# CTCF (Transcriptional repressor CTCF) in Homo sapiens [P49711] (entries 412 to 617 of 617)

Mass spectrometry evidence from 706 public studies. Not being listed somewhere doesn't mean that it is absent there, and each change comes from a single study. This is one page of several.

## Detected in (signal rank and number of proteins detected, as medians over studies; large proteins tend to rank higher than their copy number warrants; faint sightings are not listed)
- U251 cells: no. 4300 of 6600 (2 studies, 3500 to 5100)
- jejunal mucosa: no. 4200 of 6400 (1 study)
- HFFF2 cells: no. 4300 of 6700 (1 study)
- testis: no. 4000 of 5700 (1 study)
- MRC-5 cells: no. 4100 of 5900 (1 study)
- tumor: no. 4200 of 6200 (1 study)
- lymphoma cell lines: no. 5100 of 9100 (1 study)
- DU145 cells: no. 4200 of 6000 (1 study)
- liver sinusoidal endothelial cells: no. 4400 of 6800 (1 study)
- differentiated neural progenitor cells: no. 4100 of 5900 (1 study)
- patient-derived tumoroids: no. 4400 of 6600 (1 study)
- SaOS-2 cells: no. 4500 of 7000 (1 study)
- iPSC-derived dopaminergic neurons: no. 5100 of 8800 (1 study)
- colorectal tumor: no. 5500 of 10000 (1 study)
- HUVEC: no. 5200 of 8500 (3 studies, 3400 to 5200)
- placenta barrier model: no. 4800 of 7200 (1 study)
- prefrontal cortex: no. 5300 of 8500 (1 study)
- brain endothelial cells: no. 5400 of 8500 (1 study)
- kidney endothelial cells: no. 5500 of 8500 (1 study)
- lung endothelial cells: no. 5700 of 8500 (1 study)
- HEK293 Flp-In cells: no. 5700 of 8400 (1 study)
- endothelial colony forming cells: no. 5700 of 8300 (1 study)
- head and neck squamous cell carcinoma tumor: no. 6000 of 9200 (1 study)
- aortic endothelial cells: no. 5800 of 8600 (1 study)
- liver endothelial cells: no. 5800 of 8400 (1 study)

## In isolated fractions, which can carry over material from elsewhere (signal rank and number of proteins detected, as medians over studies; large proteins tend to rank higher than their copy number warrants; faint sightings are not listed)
- Huh7 cells, nucleus: no. 130 of 4200 (1 study)
- KBM-7 cells, chromatin: no. 460 of 3200 (1 study)
- fibroblasts, nucleus: no. 690 of 6600 (1 study)
- HAP1 cells, nucleus: no. 430 of 2400 (1 study)
- fibroblasts, nucleus (Homo sapiens with Murine respirovirus): no. 720 of 6600 (1 study)
- U2OS cells, chromatin: no. 650 of 3600 (2 studies, 560 to 740)
- HEK293 cells, polysome fractions 11-20: no. 520 of 2300 (1 study)
- RPE1 cells, chromatin: no. 830 of 4600 (1 study)
- HCT116 cells, nucleus: no. 660 of 2700 (1 study)
- RS4;11 cells, cell surface: no. 670 of 2600 (1 study)
- HEK293 cells, Sarkosyl-soluble fraction: no. 770 of 3300 (1 study)
- SU-DHL-5 cells, chromatin: no. 820 of 3400 (1 study)
- naive pluripotent stem cells, chromatin: no. 1100 of 5600 (1 study)
- metastatic melanoma tissue, extracellular vesicles: no. 1200 of 6000 (1 study)
- HEK293 cells, nucleoplasm: no. 910 of 3400 (1 study)
- glioblastoma cells, mitochondria-associated membranes: no. 1600 of 7500 (1 study)
- HEK293F cells, nucleus: no. 1400 of 5100 (1 study)
- HEK293T cells, microsomes: no. 1800 of 6400 (1 study)
- engineered vascular tissue, ECM-enriched extract (guanidine): no. 2300 of 7800 (1 study)

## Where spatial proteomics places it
- nucleus: NCI-H1568 cells, NCI-H1975 cells, NCI-H727 cells, U2OS cells, HEK293 cells, SGBS preadipocytes, iNeurons
- high-density nucleosol, including ribosome: HCC827 cells, MCF7 cells, NCI-H322 cells, U251 cells
- chromatin: THP-1 cells, A549 cells

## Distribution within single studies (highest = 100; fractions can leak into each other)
- bone cancer cell lines 100, haematopoietic and lymphoid cancer cell lines 91, endometrium cancer cell lines 77, upper aerodigestive tract cancer cell lines 75, down to pleura cancer cell lines 42
- MCF7 cells 100, BT-20 cells 95, CAL-51 cells 91, SUM149PT cells 85, down to MDA-MB-157 cells 56
- MDA-MB-453 cells 100, HCC1937 cells 80, SUM185PE cells 72, HCC1599 cells 71, down to HCC2157 cells 58
- embryoid bodies 100, induced pluripotent stem cells 73, foreskin fibroblasts 35
- embryoid bodies 100, embryonic stem cells 100, foreskin fibroblasts 57
- embryonic stem cells 100, embryoid bodies 84, foreskin fibroblasts 55
- RS4;11 cells cell surface 100, SEM cells cell surface 97, BV-173 cells cell surface 65, REH cells cell surface 55, down to KOPN-8 cells cell surface 30
- RS4;11 cells 100, Kasumi-1 cells 80, KG-1a cells 79, ML-2 cells 75, down to SD-1 cells 44
- induced pluripotent stem cells 100, HUVEC 9, iPSC-derived endothelial cells 9
- Jurkat cells 100, HEK293T cells 50, SK-N-AS cells 42, CAL-33 cells 40
- pelvis 100, skull 38, vertebra 35
- stromal vascular fraction 100, white adipose tissue 20
- Jurkat cells 100, MCF7 cells 67, SK-MEL-147 cells 64, K562 cells 60, down to SK-MEL-2 cells 45
- Panc 10.05 cells 100, AsPC-1 cells 87, PANC-1 cells 60, MIA PaCa-2 cells 39, down to HPAC cells 26
- fractions of neural stem cells: nucleus 100, whole 24, cytosol 20
- fractions of HEK293T cells: microsomes 100, REEP5-positive ER membrane vesicles 61, whole 45
- fractions of HEK293T cells: microsomes 100, SEC61b-positive ER membrane vesicles 99, whole 44

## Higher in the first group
- prototypic OROV BeAn infection vs mock — brain organoids derived from human induced pluripotent stem cells — 1.5× (n=3)
- cortical organoids (IDMA medium) vs undifferentiated iPSCs — 10-week cortical organoids differentiated from human induced pluripotent stem cells vs human induced pluripotent stem cells (UCLiOO017-A-1 line) — 1.8× (n=3)
- cysteine vs untreated — human cultured cells — 2.1× (n=3)
- embryoid bodies vs iPSCs — embryoid bodies differentiated from human hi12 iPSCs vs human hi12 induced pluripotent stem cells — 1.4× (n=3)
- AAV5 triple transfection (72 h) vs mock transfection — human FreeStyle 293-F (HEK293) suspension cells — 2.6× (n=3)
- chronic heat stress 39 °C for 1 day vs 37 °C, wild type — human HEK293T cells — 1.5× (n=3)
- cPDS vs untreated — human HEK293T cells — 1.8× (n=5)
- cysteine-free medium vs complete medium (24 h) — human HEK293T cells — 1.9× (n=4)
- MERS-CoV infection (24 h) vs mock — human Huh7 hepatoma cells — 1.3× (n=3)
- poliovirus (3 h) vs mock — polysomes isolated from human Huh7 cells — 2× (n=3)
- poliovirus (4 h) vs mock — polysomes isolated from human Huh7 cells — 2.1× (n=3)
- day 7 vs day 0 of differentiation — human imBMEP-A immortalized bone marrow erythroid progenitor cells — 2× (n=8)
- ATG12 knockout vs wild type — day-12 induced neurons derived from human H9 embryonic stem cells — 1.4× (n=3)
- iPSC 201B7 vs parental dermal fibroblasts — human induced pluripotent stem cells 201B7 vs human dermal fibroblasts HDF1388 in culture — 4.1× (n=3)
- day 3 of neuronal differentiation vs undifferentiated iPSCs — human KOLF2.1J iPSCs differentiated into neurons in culture — 1.5× (n=5)
- day 7 of neuronal differentiation vs undifferentiated iPSCs — human KOLF2.1J iPSCs differentiated into neurons in culture — 1.6× (n=5)
- day 9 of differentiation vs day 0 iPSCs — human Ff-I01 iPSCs differentiated into hepatocyte-like cells in 2D culture — 1.4× (n=3)
- day 11 of differentiation vs day 0 iPSCs — human Ff-I01 iPSCs differentiated into hepatocyte-like cells in 2D culture — 1.7× (n=3)
- hepatocellular carcinoma tumor vs adjacent non-tumor tissue — liver tissue from patients with hepatocellular carcinoma — 1.5× (n=124)
- hepatocellular carcinoma tumor vs adjacent non-tumorous liver — immune cell-depleted cell pellets (tumor, hepatocyte and stromal cells) from liver tissue of patients with hepatocellular carcinoma — 2.5× (n=29)
- large cell neuroendocrine carcinoma vs adenocarcinoma — early-stage non-small cell lung cancer tumours — 1.4× (n=10)
- E14 (1 µM, 18 h) vs DMSO — human MM.1S multiple myeloma cells — 1.7× (n=4)
- retinoic acid then retinoic acid plus TPA in 3% FBS for 6 days vs undifferentiated — human SH-SY5Y neuroblastoma cells — 3.1× (n=3)
- 10-fold excess cysteine vs complete medium (24 h) — human SKBR3 cells — 1.8× (n=3)
- SW620 vs SW480 cells — human SW620 colorectal adenocarcinoma cells vs human SW480 colorectal adenocarcinoma cells — 1.4× (n=3)
- DON vs untreated — human U1 promonocytic cells latently infected with HIV-1 — 1.4× (n=3)
- DON plus prostratin vs untreated — human U1 promonocytic cells latently infected with HIV-1 — 1.4× (n=3)

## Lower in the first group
- 6 Gy irradiation (48 h) vs untreated, in PBRM1 knockout cells — human 1BR3-hTERT immortalized fibroblasts — 1.5× (n=2)
- PeS-9 (4 µM, 48 h) vs DMSO vehicle — human 22Rv1 prostate cancer cells — 1.5× (n=3)
- 22Rv1 prostate cancer cells vs benign RWPE-1 cells, both in MEM — human 22Rv1 prostate cancer cells vs human RWPE-1 benign prostate epithelial cells — 1.5× (n=3)
- bleomycin (60 ug/mL, 72 h) vs DMSO control — human A549 lung adenocarcinoma cells — 1.8× (n=5)
- EBV infection (2 days) vs uninfected — primary B cells isolated from human peripheral blood and cultured — 1.4× (n=3)
- EBV infection (4 days) vs uninfected — primary B cells isolated from human peripheral blood and cultured — 2.2× (n=3)
- EBV infection (7 days) vs uninfected — primary B cells isolated from human peripheral blood and cultured — 2.4× (n=3)
- EBV infection (14 days) vs uninfected — primary B cells isolated from human peripheral blood and cultured — 2.5× (n=3)
- EBV infection (28 days) vs uninfected — primary B cells isolated from human peripheral blood and cultured — 2.4× (n=3)
- BT-549 triple-negative breast cancer cells vs non-tumorigenic MCF-10A cells — human BT-549 breast cancer cells vs human MCF-10A breast epithelial cells — 3.2× (n=9)
- doxycycline-induced EWSR1-FLI1 knockdown vs untreated — human EW-7 Ewing sarcoma cells with doxycycline-inducible EWSR1-FLI1 shRNA — 1.7× (n=3)
- 5 µM FRB44 vs untreated — patient-derived GNS166 glioma stem cells cultured as adherent neural stem cell cultures — 1.7× (n=4)
- 5 µM FRB56 vs untreated — patient-derived GNS166 glioma stem cells cultured as adherent neural stem cell cultures — 1.8× (n=4)
- ATP5F1B knockout vs wild type — human HEK293 cells — 1.6× (n=3)
- MG132 vs DMSO in complete medium — human HEK293T cells — 1.6× (n=4)
- 25 µM mitragynine (24 h) vs DMSO vehicle — human HT-29 colorectal adenocarcinoma cells — 2.7× (n=5)
- replicative senescent vs proliferative, both ATP-supplemented — NP-40-insoluble fraction of human IMR90 lung fibroblasts — 1.6× (n=4)
- replicative senescent vs proliferative — NP-40-soluble fraction of human IMR90 lung fibroblasts — 3.2× (n=4)
- Inflachromene (5 days) vs untreated — proliferative early-passage human IMR90 lung fibroblasts — 2.2× (n=3)
- induced hepatocytes vs iPSCs, both control — induced hepatocytes differentiated from human iPSCs in culture vs human induced pluripotent stem cells — 2.2× (n=5)
- Ngn2-induced neurons (18 days) vs hiPSCs — human hiPSC-derived Ngn2-induced neurons vs human hiPSCs — 2.7× (n=2)
- day 2 vs day 0 of neuronal differentiation — H9 human embryonic stem cells differentiating into induced neurons by NGN2 induction — 1.5× (n=2)
- day 12 vs day 0 of neuronal differentiation — H9 human embryonic stem cells differentiating into induced neurons by NGN2 induction — 1.4× (n=2)
- 9 days of differentiation vs undifferentiated iPSCs — human iPSC-derived NGN2-induced glial-free excitatory neurons (igNeurons) differentiated from iPSCs — 9× (n=3)
- day 40 neurons vs undifferentiated iPSCs — human iPSC-derived NGN2-induced glial-free excitatory neurons (igNeurons) differentiated from iPSCs — quantified only in iPSC day 0 (n=3)
- day 60 vs day 5 of maturation, cTnC D65A mutant — human iPSC-derived cardiomyocytes — 7.4× (n=3)
- iPSC-derived endothelial cells (day 21) vs undifferentiated iPSCs — human iPSC-derived endothelial cells vs human induced pluripotent stem cells — 8.6× (n=3)
- day 17 of differentiation vs day 0 — human induced pluripotent stem cells differentiated into keratinocytes in culture — 1.6× (n=5)
- day 14 of neuronal differentiation vs undifferentiated iPSCs — human KOLF2.1J iPSCs differentiated into neurons in culture — 1.9× (n=5)
- day 21 of neuronal differentiation vs undifferentiated iPSCs — human KOLF2.1J iPSCs differentiated into neurons in culture — 1.5× (n=5)
- day 28 of neuronal differentiation vs undifferentiated iPSCs — human KOLF2.1J iPSCs differentiated into neurons in culture — 1.7× (n=5)
- LNCaP prostate cancer cells vs benign RWPE-1 cells, both in MEM — human LNCaP prostate cancer cells vs human RWPE-1 benign prostate epithelial cells — 1.7× (n=3)
- classical Hodgkin lymphoma cells vs germinal centre B cells — laser-microdissected cells from FFPE lymph node tissue of a patient with composite lymphoma — 2.1× (n=4, technical repeats)
- palbociclib (7 days) vs DMSO, in serum-containing medium — human MDA-MB-231 breast cancer cells — 1.9× (n=2)
- palbociclib (7 days) vs DMSO, serum-free medium for the last 24 h — human MDA-MB-231 breast cancer cells — 1.9× (n=3)
- MDA-MB-231 triple-negative breast cancer cells vs non-tumorigenic MCF-10A cells — human MDA-MB-231 breast cancer cells vs human MCF-10A breast epithelial cells — 3.2× (n=9)
- radioresistant vs parental (radiosensitive) — human MDA-MB-231 triple-negative breast cancer cells — 1.6× (n=3)
- radioresistant OE33R vs parental radiosensitive OE33P — human OE33 oesophageal adenocarcinoma cells — 1.5× (n=4)
- 5 uM brequinar (7 days) vs DMSO — human PaTu-8902 pancreatic cancer cells — 1.5× (n=3)
- PC3 prostate cancer cells vs benign RWPE-1 cells, both in MEM — human PC3 prostate cancer cells vs human RWPE-1 benign prostate epithelial cells — 1.5× (n=3)
- olaparib plus abiraterone (24 h) vs untreated — patient-derived organoids from metastatic prostate cancer (line B110L) — 1.9× (n=2)
- olaparib plus abiraterone vs olaparib alone (24 h) — patient-derived organoids from metastatic prostate cancer (line B110L) — 1.7× (n=2)
- day 18 vs day 0 of neuronal induction, 2D culture — human ReNcell neural stem cells differentiated into neurons — 1.6× (n=2)
- palbociclib alone (enlarged) vs palbociclib plus Torin1 for 6 days — human RPE1 cells arrested in G1 with palbociclib — 1.3× (n=3)
- enlarged cells vs contact-inhibited cells, both in palbociclib for 6 days — human RPE1 cells arrested in G1 with palbociclib — 1.3× (n=3)
- CTCF degradation by IAA (24 h) vs untreated — human SEM B-cell acute lymphoblastic leukemia cells carrying an auxin-inducible degron on CTCF — 3.1× (n=3)
- CTCF degradation by IAA (48 h) vs untreated — human SEM B-cell acute lymphoblastic leukemia cells carrying an auxin-inducible degron on CTCF — 4.3× (n=3)
- heterozygous USP7 knockout vs wild type, undifferentiated — human SH-SY5Y neuroblastoma cells — 1.6× (n=3)
- FT671 vs DMSO, undifferentiated — human SH-SY5Y neuroblastoma cells — 1.7× (n=3)
- differentiation for 10 days vs undifferentiated, wild type — human SH-SY5Y neuroblastoma cells — 1.6× (n=3)
- temozolomide for 6 days vs untreated — human U251 glioblastoma cells under continuous temozolomide treatment — 1.5× (n=5)
- TBXT-inhibiting DARPin D4 vs control DARPin E3_5, both with non-targeting sgRNA — human UM-Chor1 chordoma cells expressing Cas9 — 2.1× (n=3)
- TBXT-inhibiting DARPin D4 vs control DARPin E3_5, both with IGFBP3 knockout — human UM-Chor1 chordoma cells expressing Cas9 — 1.6× (n=3)
- aging vs control — human WI-38 fibroblast cells — 2.6×

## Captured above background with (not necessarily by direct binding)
- p62 pull-down vs IgG control, untreated cells — anti-p62 immunoprecipitates from human A549 cells vs IgG control immunoprecipitates from human A549 cells — 3.7× (n=4)
- anti-SND1 pull-down vs IgG, uninfected cells — co-immunoprecipitations from human A549-ACE2 cells — 2.5× (n=2)
- TCL1A antibody pull-down vs IgG isotype control — immunoprecipitates from human chronic lymphocytic leukemia cells vs immunoprecipitates from human B-cell lysates — 49× (n=3)
- GFP-XPA wild type pull-down vs GFP alone, after UV-C — GFP-Trap pull-downs from doxycycline-induced human cells expressing GFP-tagged proteins — quantified only in XPA WT UV (n=4)
- biotin labeling vs no biotin, both after bafilomycin A1 pretreatment — streptavidin pull-downs from human cells expressing miniTurbo-OPTN-GFP — 5× (n=4)
- GFP-TAF2-IDR pull-down vs control pull-down — anti-GFP pull-downs from human cultured cells — 2.3× (n=4)
- guanidine-extracted ECM-enriched fraction vs tissue lysis buffer soluble fraction — engineered vascular tissues (fibrin-based 3D hydrogels) from primary human aortic smooth muscle cells, deglycosylated — 9× (n=7)
- anti-FLAG (FLAG-TCF7L1) pull-down vs IgG control — chromatin immunoprecipitates from doxycycline-induced human H9-TCF7L1 embryonic stem cells — 7.7× (n=3)
- DDX5 IP vs IgG IP, mock-infected — anti-DDX5 immunoprecipitates from human HCT116 cells — quantified only in Mock DDX5 (n=2)
- DDX5 IP vs IgG IP, SINV-infected — anti-DDX5 immunoprecipitates from human HCT116 cells — quantified only in SINV DDX5 (n=3)
- anti-IGF2BP3 pull-down vs control IgG, tunicamycin — anti-IGF2BP3 or control IgG immunoprecipitates from human HCT116 cells — quantified only in IGF2BP3 tunicamycin (n=3)
- anti-IGF2BP3 pull-down with RNase wash vs control IgG, DMSO vehicle — anti-IGF2BP3 or control IgG immunoprecipitates from human HCT116 cells — quantified only in IGF2BP3 DMSO RNase (n=3)
- RPS3A-GFP pull-down vs untagged control — anti-GFP pull-downs from human HCT116 cells — 2.6× (n=3)
- MEK1-TurboID vs GFP-TurboID control, both with doxycycline and biotin — streptavidin pull-downs from human HEK293 T-REx cells with doxycycline-inducible V5-TurboID fusions — 3.1× (n=3)
- BmTyr with Cu labeling vs untransfected — human HEK293T cells, nucleus proximity-labeling samples — quantified only in BmTyr Cu (n=3)
- organic solvent extraction followed by Ti4+-IMAC capture vs total cell lysate — human 293T cells — 18× (n=3)
- organic solvent extraction of cross-linked nucleic acid-protein complexes vs total cell lysate — human 293T cells — 3.5× (n=3)
- TRMT112-BirA* pull-down vs eGFP-BirA* — BioID streptavidin pull-downs from human HEK293T cells — 2.5× (n=5)
- CEP70 CC1-2 fragment pull-down vs RAF1 control pull-down — anti-FLAG pull-downs from human HEK293T cells transfected with N-terminal Strep-Flag-tagged constructs — quantified only in CEP70 CC1-2 (n=6)
- anti-DCAF1 pull-down vs IgG pull-down, VPR08 (150)-treated cells — immunoprecipitates from human JJN3 myeloma cells — quantified only in DCAF1 VPR08 150 (n=3)
- anti-DCAF1 pull-down vs IgG pull-down, VPR08 (300)-treated cells — immunoprecipitates from human JJN3 myeloma cells — quantified only in DCAF1 VPR08 300 (n=3)
- MYB ChIP vs IgG ChIP, both DMSO-treated — ChIP pull-downs of crosslinked chromatin from human Jurkat cells — 2.3× (n=4)
- His6-Max pull-down vs His6-GFP control pull-down — His6-tagged bait pull-downs on m-IMAC columns from human MCF-7 cell lysate — 3.9× (n=3, technical repeats)
- CXXC1 pull-down vs IgG control — anti-IgG, anti-CXXC1 and anti-SETD1 immunoprecipitations from human multiple myeloma cells — 3.8× (n=4)
- C/EBPα p30-BirA vs BirA alone — neutravidin pull-downs of biotinylated proteins from human NB4 cells expressing BirA ligase — 3.1× (n=4)
- anti-BAF155 pull-down vs rabbit IgG control — co-immunoprecipitations from nuclear fractions of human NCI-H660 cells — quantified only in BAF155 H660 (n=3)
- poly(I:C) vs poly(C) — nucleic acid affinity pull-downs from lysates of human THP-1 cells — 31× (n=4)
- GFP-FAM111A wild type with doxycycline vs no doxycycline — GFP-Trap pull-downs from human U2OS cells with doxycycline-inducible GFP-FAM111 constructs — quantified only in FAM111A WT (n=3)
- anti-SUMO2/3 IP vs control IgG IP, in wild-type cells — immunoprecipitates from human U2OS cells — quantified only in WT SUMO2/3 IP (n=3)
- anti-SUMO2/3 IP vs control IgG IP, in SENP3 knockout cells — immunoprecipitates from human U2OS cells — quantified only in KO SUMO2/3 IP (n=3)

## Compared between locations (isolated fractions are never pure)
- cancer-associated fibroblasts vs cancer cell lines — Homo sapiens — 2.3× lower (n=3)
- nucleus vs cytosol, resting cells — Homo sapiens CD4+ T cells — 11× higher (n=3)
- isolated cerebral vessels vs bulk cortical tissue — cortical brain tissue of healthy adult humans — 5.1× higher (n=4)
- embryonic stem cells vs foreskin fibroblasts — Homo sapiens — quantified only in hESCs (n=3)
- fibroblasts vs iPSCs — Homo sapiens — 1.9× lower (n=3)
- foreskin fibroblasts vs H9 embryonic stem cells — Homo sapiens — 1.8× lower (n=3)
- foreskin fibroblasts vs HS980 embryonic stem cells — Homo sapiens — 1.8× lower (n=3)
- nuclear vs cytoplasmic fraction, mock-infected — Homo sapiens foreskin fibroblasts — quantified only in Nucleus mock (n=3)
- nuclear fraction vs cytoplasmic fraction — Homo sapiens HEK293F cells — 18× higher (n=4)
- microsomes vs cell lysate — human HEK293T cells expressing cleavable epitope-tagged REEP5 — 2.2× higher (n=3)
- microsomes vs cell lysate — human HEK293T cells expressing cleavable epitope-tagged SEC61b — 2.2× higher (n=3)
- HUVECs vs iPSCs — Homo sapiens — 10× lower (n=3)
- CD44-negative GLAST-negative oligodendrocyte-like cells vs CD44-positive GLAST-positive astrocyte-like cells — sorted cells of the IDH1-mutant astrocytoma-derived line LGG275 after growth factor withdrawal — 1.8× higher (n=3)
- nucleus vs whole cell input — human neural stem cells — 4.1× higher (n=4)
- nucleus vs cytosol — human neural stem cells — 5× higher (n=4)
- RKO cells vs iPSCs — Homo sapiens — 1.6× higher (n=3)
- RS4;11 B-ALL cells vs EBV B lymphoblastoid cells — Homo sapiens cell surface — 2.9× higher (n=3)
- skull vs pelvis — Homo sapiens — 1.9× lower (n=15)
- whole adipose tissue vs stromal vascular fraction — Homo sapiens — 3.6× lower (n=7)

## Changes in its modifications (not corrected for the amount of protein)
- K405 acetylation (P49711): MS-275 (3 µM, 24 h) vs untreated — human HAP1 cells — 2.1× higher (n=3)
- K496 acetylation (P49711): HDAC3 knockout with catalytically inactive HDAC3 vs wild type — human HAP1 cells — 1.3× higher (n=3)
- K521 acetylation (P49711): MS-275 (3 µM, 24 h) vs untreated — human HAP1 cells — 1.3× lower (n=3)
- S150 phosphorylation (P49711): vvDD-IL2 vaccinia virus infection vs mock — human PANC-1 pancreatic carcinoma cells — 1.3× higher (n=4)
- S450 phosphorylation (P49711): 30 min anti-IgM stimulation vs unstimulated, both with DMSO solvent — human BL-2 Burkitt lymphoma cells — 2.5× lower (n=2)
- S461 phosphorylation (P49711): 30 min anti-IgM stimulation vs unstimulated, both with DMSO solvent — human BL-2 Burkitt lymphoma cells — 1.6× lower (n=2)
- T289 phosphorylation (P49711): 30 min anti-IgM stimulation vs unstimulated, both with DMSO solvent — human BL-2 Burkitt lymphoma cells — 8.9× lower (n=2)
- T289 phosphorylation (P49711): vvDD-IL2 vaccinia virus infection vs mock — human PANC-1 pancreatic carcinoma cells — 2.7× lower (n=4)
- T289 phosphorylation (P49711): 8 days vs 0 min of differentiation — human pluripotent stem cells differentiating into cerebral organoids — 2× higher (n=4)
- T317 phosphorylation (P49711): 30 min anti-IgM stimulation vs unstimulated, both with DMSO solvent — human BL-2 Burkitt lymphoma cells — 7.7× lower (n=2)
- T346 phosphorylation (P49711): LB-100 (4 µM, 12 h) vs untreated — human SW-480 colorectal adenocarcinoma cells — 4.1× higher (n=4)
- T374 phosphorylation (P49711): 30 min anti-IgM stimulation vs unstimulated, both with DMSO solvent — human BL-2 Burkitt lymphoma cells — 3.5× lower (n=2)